== Gallus gallus Mediator of RNA polymerase II transcription subunit 17 (MED17) ==

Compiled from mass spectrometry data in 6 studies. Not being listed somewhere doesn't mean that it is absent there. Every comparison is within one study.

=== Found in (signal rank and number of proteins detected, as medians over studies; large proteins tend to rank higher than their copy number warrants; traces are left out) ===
* bursa of Fabricius (Gallus gallus with Reticuloendotheliosis virus): #1800 of 5600 (1 study)
* DT40 cells: #2000 of 5100 (2 studies, 1700 to 2400)
* chondrogenic micromass culture: #2400 of 5900 (1 study)
* midbrain: #3500 of 5800 (1 study)

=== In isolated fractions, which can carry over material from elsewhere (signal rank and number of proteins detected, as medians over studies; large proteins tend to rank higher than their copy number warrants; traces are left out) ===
* DT40 cells, chromatin: #1100 of 5700 (1 study)

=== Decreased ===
* day 15 vs day 1 of chondrogenic culture, in chondrogenic micromass cultures from chicken embryonic limb bud chondroprogenitor cells: 1.5-fold (n=3)
* day 6 vs day 1 of chondrogenic culture, in chondrogenic micromass cultures from chicken embryonic limb bud chondroprogenitor cells: 1.6-fold (n=3)

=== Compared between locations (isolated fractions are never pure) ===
* migrasomes (collagen) vs cell body, in Gallus gallus embryo cells: 1.3-fold lower (n=3)
* migrasomes (trypsin) vs cell body, in Gallus gallus embryo cells: 1.4-fold lower (n=2)